**Aedes aegypti AaeL_AAEL017508 (AAEL017508-PA)**

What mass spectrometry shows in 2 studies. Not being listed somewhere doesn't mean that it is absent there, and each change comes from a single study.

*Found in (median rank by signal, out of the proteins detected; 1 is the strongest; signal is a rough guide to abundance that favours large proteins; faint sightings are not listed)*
* Aag-2 cells (Aedes aegypti with Chikungunya virus) | rank 570 of 1300 (1 study)
* Aag-2 cells | rank 670 of 1400 (1 study)
* midgut | rank 1100 of 2900 (1 study)